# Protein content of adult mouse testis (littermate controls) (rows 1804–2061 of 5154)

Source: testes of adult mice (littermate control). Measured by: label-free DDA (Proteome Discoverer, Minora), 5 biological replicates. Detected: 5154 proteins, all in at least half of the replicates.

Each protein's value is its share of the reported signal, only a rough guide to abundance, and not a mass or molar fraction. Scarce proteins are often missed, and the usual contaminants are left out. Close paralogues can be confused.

| Rank | Gene | Protein | Share (ppm) |
| --- | --- | --- | --- |
| 1804 | Akr1d1 | Aldo-keto reductase family 1 member D1 | 55 |
| 1805 | Wdr26 | WD repeat-containing protein 26 | 55 |
| 1806 | Cfap52 | Cilia- and flagella-associated protein 52 | 55 |
| 1807 | Dnph1 | 5-hydroxymethyl-dUMP N-hydrolase | 55 |
| 1808 | Enah | Protein enabled homolog | 55 |
| 1809 | Anxa11 | Annexin A11 | 55 |
| 1810 | Mark2 | Serine/threonine-protein kinase MARK2 | 55 |
| 1811 | Arf6 | ADP-ribosylation factor 6 | 55 |
| 1812 | Dhcr7 | 7-dehydrocholesterol reductase | 55 |
| 1813 | Hspb9 | Heat shock protein beta-9 | 55 |
| 1814 | Hibch | 3-hydroxyisobutyryl-CoA hydrolase, mitochondrial | 55 |
| 1815 | Pdpr | Pyruvate dehydrogenase phosphatase regulatory subunit, mitochondrial | 55 |
| 1816 | Cryl1 | Lambda-crystallin homolog | 55 |
| 1817 | Aldh1a7 | Aldehyde dehydrogenase, cytosolic 1 | 55 |
| 1818 | Cetn1 | Centrin-1 | 55 |
| 1819 | Oard1 | ADP-ribose glycohydrolase OARD1 | 54 |
| 1820 | Oxsm | 3-oxoacyl-[acyl-carrier-protein] synthase, mitochondrial | 54 |
| 1821 | Serpina5 | Plasma serine protease inhibitor | 54 |
| 1822 | Ift43 | Intraflagellar transport protein 43 homolog | 54 |
| 1823 | Tbc1d5 | TBC1 domain family member 5 | 54 |
| 1824 | Lmf1 | Lipase maturation factor 1 | 54 |
| 1825 | Raf1 | RAF proto-oncogene serine/threonine-protein kinase | 54 |
| 1826 | Arhgap1 | Rho GTPase-activating protein 1 | 54 |
| 1827 | Arhgef2 | Rho guanine nucleotide exchange factor 2 | 54 |
| 1828 | Timm50 | Mitochondrial import inner membrane translocase subunit TIM50 | 54 |
| 1829 | Agk | Acylglycerol kinase, mitochondrial | 54 |
| 1830 | NM_001024622_1-Pcnp_cds |  | 54 |
| 1831 | Cracd | Capping protein-inhibiting regulator of actin dynamics | 54 |
| 1832 | Tet1 | Methylcytosine dioxygenase TET1 | 54 |
| 1833 | U2af1 | Splicing factor U2AF 35 kDa subunit | 53 |
| 1834 | Arhgap29 | Rho GTPase-activating protein 29 | 53 |
| 1835 | Nmt1 | Glycylpeptide N-tetradecanoyltransferase 1 | 53 |
| 1836 | Jup | Junction plakoglobin | 53 |
| 1837 | Clptm1 | Putative lipid scramblase CLPTM1 | 53 |
| 1838 | Msh2 | DNA mismatch repair protein Msh2 | 53 |
| 1839 | Ssr1 | Translocon-associated protein subunit alpha | 53 |
| 1840 | Gpx1 | Glutathione peroxidase 1 | 53 |
| 1841 | Dazl | Deleted in azoospermia-like | 53 |
| 1842 | P2rx2 | P2X purinoceptor 2 | 53 |
| 1843 | Cog6 | Conserved oligomeric Golgi complex subunit 6 | 53 |
| 1844 | Nup133 | Nuclear pore complex protein Nup133 | 53 |
| 1845 | Cfb | Complement factor B | 53 |
| 1846 | Acbd3 | Golgi resident protein GCP60 | 53 |
| 1847 | Atp6v1h | V-type proton ATPase subunit H | 53 |
| 1848 | Ly6k | Lymphocyte antigen 6K | 53 |
| 1849 | Pld3 | 5'-3' exonuclease PLD3 | 52 |
| 1850 | Sf3a2 | Splicing factor 3A subunit 2 | 52 |
| 1851 | Gna11 | Guanine nucleotide-binding protein subunit alpha-11 | 52 |
| 1852 | Srpra | Signal recognition particle receptor subunit alpha | 52 |
| 1853 | Gapvd1 | GTPase-activating protein and VPS9 domain-containing protein 1 | 52 |
| 1854 | Myo1d | Unconventional myosin-Id | 52 |
| 1855 | Rps6ka6 | Ribosomal protein S6 kinase alpha-6 | 52 |
| 1856 | Asah1 | Acid ceramidase | 52 |
| 1857 | Ift27 | Intraflagellar transport protein 27 homolog | 52 |
| 1858 | Cpt1b | Carnitine O-palmitoyltransferase 1, muscle isoform | 52 |
| 1859 | Cpsf2 | Cleavage and polyadenylation specificity factor subunit 2 | 52 |
| 1860 | Enpp4 | Bis(5'-adenosyl)-triphosphatase enpp4 | 52 |
| 1861 | Tuba1a | Tubulin alpha-1A chain | 52 |
| 1862 | NM_024431_3-Morf4l1_cds |  | 52 |
| 1863 | Morf4l1 | Mortality factor 4-like protein 1 | 52 |
| 1864 | Bag2 | BAG family molecular chaperone regulator 2 | 52 |
| 1865 | Sltm | SAFB-like transcription modulator | 52 |
| 1866 | Gmds | GDP-mannose 4,6 dehydratase | 52 |
| 1867 | Selenos | Selenoprotein S | 52 |
| 1868 | Ebp | 3-beta-hydroxysteroid-Delta(8),Delta(7)-isomerase | 51 |
| 1869 | Rnls | Renalase | 51 |
| 1870 | Hdgfl3 | Hepatoma-derived growth factor-related protein 3 | 51 |
| 1871 | F11r | Junctional adhesion molecule A | 51 |
| 1872 | Htatip2 | Protein HTATIP2 | 51 |
| 1873 | Kpna4 | Importin subunit alpha-3 | 51 |
| 1874 | Spag6 | Sperm-associated antigen 6 | 51 |
| 1875 | Man2a1 | Alpha-mannosidase 2 | 51 |
| 1876 | Nup98 | Nuclear pore complex protein Nup98-Nup96 | 51 |
| 1877 | Pald1 | Paladin | 51 |
| 1878 | Mta2 | Metastasis-associated protein MTA2 | 51 |
| 1879 | Raver1 | Ribonucleoprotein PTB-binding 1 | 51 |
| 1880 | Amdhd2 | N-acetylglucosamine-6-phosphate deacetylase | 51 |
| 1881 | Get4 | Golgi to ER traffic protein 4 homolog | 51 |
| 1882 | U2surp | U2 snRNP-associated SURP motif-containing protein | 51 |
| 1883 | Nme7 | Nucleoside diphosphate kinase homolog 7 | 51 |
| 1884 | Ndufs7 | NADH dehydrogenase [ubiquinone] iron-sulfur protein 7, mitochondrial | 51 |
| 1885 | Rnf114 | E3 ubiquitin-protein ligase RNF114 | 51 |
| 1886 | Fkbp8 | Peptidyl-prolyl cis-trans isomerase FKBP8 | 51 |
| 1887 | Sgpl1 | Sphingosine-1-phosphate lyase 1 | 51 |
| 1888 | Stub1 | E3 ubiquitin-protein ligase CHIP | 51 |
| 1889 | Shtn1 | Shootin-1 | 51 |
| 1890 | Prm2 | Protamine-2 | 50 |
| 1891 | Pcyt1a | Choline-phosphate cytidylyltransferase A | 50 |
| 1892 | Il4i1 | L-amino-acid oxidase | 50 |
| 1893 | Xrcc4 | DNA repair protein XRCC4 | 50 |
| 1894 | Zc3h15 | Zinc finger CCCH domain-containing protein 15 | 50 |
| 1895 | 124895475-124897626(-) |  | 50 |
| 1896 | Col18a1 | Collagen alpha-1(XVIII) chain | 50 |
| 1897 | Clasp2 | CLIP-associating protein 2 | 50 |
| 1898 | Lipe | Hormone-sensitive lipase | 50 |
| 1899 | Zc3h18 | Zinc finger CCCH domain-containing protein 18 | 50 |
| 1900 | Akap1 | A-kinase anchor protein 1, mitochondrial | 50 |
| 1901 | Tln2 | Talin-2 | 50 |
| 1902 | Wdr54 | WD repeat-containing protein 54 | 50 |
| 1903 | Pnp | Purine nucleoside phosphorylase | 50 |
| 1904 | Dhrs7 | Dehydrogenase/reductase SDR family member 7 | 50 |
| 1905 | Tagln2 | Transgelin-2 | 50 |
| 1906 | Kdm3a | Lysine-specific demethylase 3A | 50 |
| 1907 | Ndufs4 | NADH dehydrogenase [ubiquinone] iron-sulfur protein 4, mitochondrial | 50 |
| 1908 | Ssr4 | Translocon-associated protein subunit delta | 50 |
| 1909 | Cst13 | Cystatin-13 | 49 |
| 1910 | Marcks | Myristoylated alanine-rich C-kinase substrate | 49 |
| 1911 | Prmt7 | Protein arginine N-methyltransferase 7 | 49 |
| 1912 | Skp1 | S-phase kinase-associated protein 1 | 49 |
| 1913 | Ppp1r12a | Protein phosphatase 1 regulatory subunit 12A | 49 |
| 1914 | Lypla1 | Acyl-protein thioesterase 1 | 49 |
| 1915 | Cbx1 | Chromobox protein homolog 1 | 49 |
| 1916 | Gdi1 | Rab GDP dissociation inhibitor alpha | 49 |
| 1917 | Rpa2 | Replication protein A 32 kDa subunit | 49 |
| 1918 | Dcn | Decorin | 49 |
| 1919 | Dis3 | Exosome complex exonuclease RRP44 | 49 |
| 1920 | Lcp1 | Plastin-2 | 49 |
| 1921 | Cbr2 | Carbonyl reductase [NADPH] 2 | 49 |
| 1922 | Dsp | Desmoplakin | 49 |
| 1923 | Cbr4 | 3-oxoacyl-[acyl-carrier-protein] reductase | 49 |
| 1924 | Gmppb | Mannose-1-phosphate guanylyltransferase catalytic subunit beta | 49 |
| 1925 | Ift57 | Intraflagellar transport protein 57 homolog | 49 |
| 1926 | Vps4b | Vacuolar protein sorting-associated protein 4B | 49 |
| 1927 | Efhc1 | EF-hand domain-containing protein 1 | 49 |
| 1928 | Hacl1 | 2-hydroxyacyl-CoA lyase 1 | 49 |
| 1929 | Cpsf6 | Cleavage and polyadenylation specificity factor subunit 6 | 48 |
| 1930 | Cpne1 | Copine-1 | 48 |
| 1931 | Ube2o | (E3-independent) E2 ubiquitin-conjugating enzyme UBE2O | 48 |
| 1932 | Rabgap1 | Rab GTPase-activating protein 1 | 48 |
| 1933 | Iah1 | Isoamyl acetate-hydrolyzing esterase 1 homolog | 48 |
| 1934 | Kif17 | Kinesin-like protein KIF17 | 48 |
| 1935 | Tmem38b | Trimeric intracellular cation channel type B | 48 |
| 1936 | Dctn4 | Dynactin subunit 4 | 48 |
| 1937 | Snrpb2 | U2 small nuclear ribonucleoprotein B'' | 48 |
| 1938 | Galnt1 | Polypeptide N-acetylgalactosaminyltransferase 1 | 48 |
| 1939 | Ercc2 | General transcription and DNA repair factor IIH helicase subunit XPD | 48 |
| 1940 | Nsun2 | RNA cytosine C(5)-methyltransferase NSUN2 | 48 |
| 1941 | Flii | Protein flightless-1 homolog | 48 |
| 1942 | Ehd2 | EH domain-containing protein 2 | 48 |
| 1943 | Rbm3 | RNA-binding protein 3 | 48 |
| 1944 | Dync2i2 | Cytoplasmic dynein 2 intermediate chain 2 | 48 |
| 1945 | Cers3 | Ceramide synthase 3 | 48 |
| 1946 | Lsm6 | U6 snRNA-associated Sm-like protein LSm6 | 48 |
| 1947 | Ppp4r2 | Serine/threonine-protein phosphatase 4 regulatory subunit 2 | 48 |
| 1948 | Ift80 | Intraflagellar transport protein 80 homolog | 48 |
| 1949 | Iqcd | Dynein regulatory complex protein 10 | 48 |
| 1950 | Sfxn1 | Sideroflexin-1 | 48 |
| 1951 | Gpc4 | Glypican-4 | 48 |
| 1952 | Anpep | Aminopeptidase N | 48 |
| 1953 | Lsm2 | U6 snRNA-associated Sm-like protein LSm2 | 48 |
| 1954 | Rpia | Ribose-5-phosphate isomerase | 48 |
| 1955 | Nup58 | Nucleoporin p58/p45 | 48 |
| 1956 | Arfgap2 | ADP-ribosylation factor GTPase-activating protein 2 | 48 |
| 1957 | Arsa | Arylsulfatase A | 48 |
| 1958 | Kctd19 | BTB/POZ domain-containing protein KCTD19 | 47 |
| 1959 | Prss37 | Probable inactive serine protease 37 | 47 |
| 1960 | Zan | Zonadhesin | 47 |
| 1961 | Pym1 | Partner of Y14 and mago | 47 |
| 1962 | Iqca1l | IQ and AAA domain-containing protein 1-like | 47 |
| 1963 | Csnk2a1 | Casein kinase II subunit alpha | 47 |
| 1964 | Abhd6 | Monoacylglycerol lipase ABHD6 | 47 |
| 1965 | Mast3 | Microtubule-associated serine/threonine-protein kinase 3 | 47 |
| 1966 | Ubxn4 | UBX domain-containing protein 4 | 47 |
| 1967 | Ogn | Mimecan | 47 |
| 1968 | Rtn3 | Reticulon-3 | 47 |
| 1969 | Clip1 | CAP-Gly domain-containing linker protein 1 | 47 |
| 1970 | Ssx2ip | Afadin- and alpha-actinin-binding protein | 47 |
| 1971 | Adh7 | All-trans-retinol dehydrogenase [NAD(+)] ADH7 | 47 |
| 1972 | Nedd4 | E3 ubiquitin-protein ligase NEDD4 | 47 |
| 1973 | Zpr1 | Zinc finger protein ZPR1 | 47 |
| 1974 | Cep170 | Centrosomal protein of 170 kDa | 47 |
| 1975 | Ptchd3 | Patched domain-containing protein 3 | 47 |
| 1976 | Ttc4 | Tetratricopeptide repeat protein 4 | 47 |
| 1977 | Sparc | SPARC | 47 |
| 1978 | Slc27a1 | Long-chain fatty acid transport protein 1 | 47 |
| 1979 | Spag4 | Sperm-associated antigen 4 protein | 47 |
| 1980 | Erlec1 | Endoplasmic reticulum lectin 1 | 47 |
| 1981 | Nans | N-acetylneuraminate-9-phosphate synthase | 47 |
| 1982 | Hgs | Hepatocyte growth factor-regulated tyrosine kinase substrate | 46 |
| 1983 | Cast | Calpastatin | 46 |
| 1984 | Iscu | Iron-sulfur cluster assembly enzyme ISCU | 46 |
| 1985 | Rcn2 | Reticulocalbin-2 | 46 |
| 1986 | Tsga10 | Testis-specific gene 10 protein | 46 |
| 1987 | Wbp2 | WW domain-binding protein 2 | 46 |
| 1988 | Eif3k | Eukaryotic translation initiation factor 3 subunit K | 46 |
| 1989 | Thumpd3 | tRNA (guanine(6)-N(2))-methyltransferase THUMP3 | 46 |
| 1990 | Eif2b4 | Translation initiation factor eIF2B subunit delta | 46 |
| 1991 | Tbc1d1 | TBC1 domain family member 1 | 46 |
| 1992 | Amacr | Alpha-methylacyl-CoA racemase | 46 |
| 1993 | Snx5 | Sorting nexin-5 | 46 |
| 1994 | Sod3 | Extracellular superoxide dismutase [Cu-Zn] | 46 |
| 1995 | Wnk2 | Serine/threonine-protein kinase WNK2 | 46 |
| 1996 | Gemin5 | Gem-associated protein 5 | 46 |
| 1997 | Nt5e | 5'-nucleotidase | 46 |
| 1998 | Rab21 | Ras-related protein Rab-21 | 46 |
| 1999 | Tm9sf4 | Transmembrane 9 superfamily member 4 | 46 |
| 2000 | Rabgap1l | Rab GTPase-activating protein 1-like | 46 |
| 2001 | Thyn1 | Thymocyte nuclear protein 1 | 46 |
| 2002 | Prss39 | Inactive serine protease 39 | 46 |
| 2003 | Ndrg2 | Protein NDRG2 | 46 |
| 2004 | Cluap1 | Clusterin-associated protein 1 | 46 |
| 2005 | Tssk1b | Testis-specific serine/threonine-protein kinase 1 | 46 |
| 2006 | Clint1 | Clathrin interactor 1 | 46 |
| 2007 | Kctd12 | BTB/POZ domain-containing protein KCTD12 | 45 |
| 2008 | Cdk2 | Cyclin-dependent kinase 2 | 45 |
| 2009 | Atp5mj | ATP synthase F(0) complex subunit j, mitochondrial | 45 |
| 2010 | Nit2 | Omega-amidase NIT2 | 45 |
| 2011 | Dad1 | Dolichyl-diphosphooligosaccharide--protein glycosyltransferase subunit DAD1 | 45 |
| 2012 | Osbp | Oxysterol-binding protein 1 | 45 |
| 2013 | Arfgap3 | ADP-ribosylation factor GTPase-activating protein 3 | 45 |
| 2014 | Pigt | GPI-anchor transamidase component PIGT | 45 |
| 2015 | Mcm4 | DNA replication licensing factor MCM4 | 45 |
| 2016 | Atp6v1e1 | V-type proton ATPase subunit E 1 | 45 |
| 2017 | Prpf31 | U4/U6 small nuclear ribonucleoprotein Prp31 | 45 |
| 2018 | Mllt10 | Protein AF-10 | 45 |
| 2019 | Wdr37 | WD repeat-containing protein 37 | 45 |
| 2020 | Nqo2 | Ribosyldihydronicotinamide dehydrogenase [quinone] | 45 |
| 2021 | Scamp2 | Secretory carrier-associated membrane protein 2 | 45 |
| 2022 | Cog2 | Conserved oligomeric Golgi complex subunit 2 | 45 |
| 2023 | Cdk11b | Cyclin-dependent kinase 11B | 45 |
| 2024 | Apmap | Adipocyte plasma membrane-associated protein | 44 |
| 2025 | Stk4 | Serine/threonine-protein kinase 4 | 44 |
| 2026 | Gatm | Glycine amidinotransferase, mitochondrial | 44 |
| 2027 | Xrn2 | 5'-3' exoribonuclease 2 | 44 |
| 2028 | Egfr | Epidermal growth factor receptor | 44 |
| 2029 | Ublcp1 | Ubiquitin-like domain-containing CTD phosphatase 1 | 44 |
| 2030 | Fank1 | Fibronectin type 3 and ankyrin repeat domains 1 protein | 44 |
| 2031 | Vps33b | Vacuolar protein sorting-associated protein 33B | 44 |
| 2032 | Rfc2 | Replication factor C subunit 2 | 44 |
| 2033 | Shmt2 | Serine hydroxymethyltransferase, mitochondrial | 44 |
| 2034 | Vrk3 | Serine/threonine-protein kinase VRK3 | 44 |
| 2035 | Rimbp3 | RIMS-binding protein 3 | 44 |
| 2036 | Xpot | Exportin-T | 44 |
| 2037 | Nek9 | Serine/threonine-protein kinase Nek9 | 44 |
| 2038 | Ube2z | Ubiquitin-conjugating enzyme E2 Z | 44 |
| 2039 | Gnpnat1 | Glucosamine 6-phosphate N-acetyltransferase | 44 |
| 2040 | Usp8 | Ubiquitin carboxyl-terminal hydrolase 8 | 44 |
| 2041 | Abhd10 | Palmitoyl-protein thioesterase ABHD10, mitochondrial | 43 |
| 2042 | Trappc6b | Trafficking protein particle complex subunit 6B | 43 |
| 2043 | Gabarapl2 | Gamma-aminobutyric acid receptor-associated protein-like 2 | 43 |
| 2044 | Katnb1 | Katanin p80 WD40 repeat-containing subunit B1 | 43 |
| 2045 | Adpgk | ADP-dependent glucokinase | 43 |
| 2046 | Myl6b | Myosin light chain 6B | 43 |
| 2047 | Eml4 | Echinoderm microtubule-associated protein-like 4 | 43 |
| 2048 | Eif2b5 | Translation initiation factor eIF2B subunit epsilon | 43 |
| 2049 | Pdlim1 | PDZ and LIM domain protein 1 | 43 |
| 2050 | Cpsf7 | Cleavage and polyadenylation specificity factor subunit 7 | 43 |
| 2051 | Xrcc1 | DNA repair protein XRCC1 | 43 |
| 2052 | H3-3a | Histone H3.3 | 43 |
| 2053 | Smarcb1 | SWI/SNF-related matrix-associated actin-dependent regulator of chromatin subfamily B member 1 | 43 |
| 2054 | Fanci | Fanconi anemia group I protein homolog | 43 |
| 2055 | Cherp | Calcium homeostasis endoplasmic reticulum protein | 43 |
| 2056 | Exoc2 | Exocyst complex component 2 | 43 |
| 2057 | Gnpat | Dihydroxyacetone phosphate acyltransferase | 43 |
| 2058 | Radil | Ras-associating and dilute domain-containing protein | 43 |
| 2059 | Wdr48 | WD repeat-containing protein 48 | 43 |
| 2060 | Cmas | N-acylneuraminate cytidylyltransferase | 43 |
| 2061 | Nelfa | Negative elongation factor A | 43 |